## SNW/SKI-interacting protein (SKIP), Arabidopsis thaliana

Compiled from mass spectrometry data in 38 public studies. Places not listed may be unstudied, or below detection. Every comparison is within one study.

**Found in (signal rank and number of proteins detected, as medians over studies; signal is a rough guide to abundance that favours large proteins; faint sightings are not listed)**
mature pollen: rank 1400 of 3700 (1 study)
leaf: rank 1500 of 3000 (3 studies, 940 to 1900)
whole plant: rank 2400 of 6500 (3 studies, 1700 to 3800)
cultured cells: rank 1800 of 3500 (3 studies, 1600 to 2600)
cell suspension culture: rank 2100 of 4800 (1 study)
seed: rank 2800 of 7800 (1 study)
seedling: rank 2200 of 5000 (10 studies, middle half 2000 to 3000)
shoot: rank 2700 of 5200 (2 studies, 1900 to 3500)
root: rank 3100 of 6200 (4 studies, 1700 to 5000)

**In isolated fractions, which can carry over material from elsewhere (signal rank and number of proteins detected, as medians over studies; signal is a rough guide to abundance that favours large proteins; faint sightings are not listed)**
leaf nuclei, nuclear extract: rank 100 of 1600 (1 study)
inflorescence, nuclei-enriched extract: rank 400 of 3200 (1 study)
leaf, cell wall: rank 630 of 2300 (1 study)
root, plasma membrane: rank 1100 of 4800 (1 study)
cultured cells, clathrin-coated vesicles: rank 980 of 3400 (1 study)

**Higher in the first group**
rosette leaves of Arabidopsis thaliana Col-0 plants; combined high light and chilling stress (72 h) vs control conditions, in Col-0: 1.9x (n=3)
leaves of 28-day-old Arabidopsis thaliana plants; pNHP1 line vs wild type: 2.3x (n=3)
leaves of 28-day-old Arabidopsis thaliana plants; pNHP2 line vs wild type: 2.3x (n=3)

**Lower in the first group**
15-day-old Arabidopsis thaliana Col-0 seedlings grown on MS agar with 1% sucrose; cycloheximide (24 h) vs no cycloheximide (24 h), wild type: 1.6x (n=5)
Arabidopsis thaliana Col-0 plants; nitrogen starvation vs control with nitrogen: 1.7x (n=4)
Arabidopsis thaliana plants; nitrogen starvation vs control with nitrogen, in atg8 nine-gene mutant: 3x (n=4)

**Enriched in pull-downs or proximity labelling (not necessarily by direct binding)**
streptavidin pull-downs from biotin-treated 7-day-old Arabidopsis thaliana seedlings; GBPL3-TurboID-3HA pull-down vs wild-type control pull-down: 21x (n=2)
formaldehyde-crosslinked seedlings of Arabidopsis thaliana, snRNA pull-downs with biotinylated antisense oligonucleotides; U1 snRNA pull-down vs lacZ control oligonucleotide: quantified only in U1 snRNA (n=3)
streptavidin pull-downs from 10-day-old Arabidopsis thaliana seedlings; ACINUS-TurboID vs TurboID-YFP control: 29x (n=3)
streptavidin pull-downs from 10-day-old Arabidopsis thaliana seedlings; ACINUSΔRSB-TurboID vs TurboID-YFP control: 3x (n=3)
streptavidin pull-downs from 10-day-old Arabidopsis thaliana seedlings; PININ-TurboID vs TurboID-YFP control: 87x (n=3)
streptavidin pull-downs from 10-day-old Arabidopsis thaliana seedlings; SR45-TurboID vs TurboID-YFP control: 29x (n=3)
streptavidin pull-downs from one-week-old Arabidopsis thaliana seedlings; CRWN2-TurboID pull-down vs wild-type control: quantified only in CRWN2 bait (n=3)
streptavidin pull-downs from one-week-old Arabidopsis thaliana seedlings; CRWN3-TurboID pull-down vs wild-type control: quantified only in CRWN3 bait (n=3)
anti-GFP pull-downs from total extracts of 10-day-old Arabidopsis thaliana seedlings; ACINUS-VENUS-TurboID pull-down vs YFP-TurboID control pull-down: 7.7x (n=3)
anti-GFP pull-downs from nucleus-enriched extracts of 10-day-old Arabidopsis thaliana seedlings; ACINUS-VENUS-TurboID pull-down vs YFP-TurboID control pull-down: quantified only in ACINUS bait (n=3)
streptavidin pull-downs from biotin-treated Arabidopsis thaliana seedlings expressing TurboID fusions; ACINUS ΔRSB-TurboID pull-down vs YFP-TurboID control: 2.4x (n=3)
streptavidin pull-downs from biotin-treated Arabidopsis thaliana seedlings expressing TurboID fusions; RSB-TurboID pull-down vs YFP-TurboID control: 13x (n=3)

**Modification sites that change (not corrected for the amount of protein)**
S233 phosphorylation (O80653): Arabidopsis thaliana suspension cell cultures; phosphate vs phosphate-starved: 9.8x higher (n=4)
S233 phosphorylation (O80653): Arabidopsis thaliana suspension cell cultures; phosphite vs phosphate-starved: 16x higher (n=3)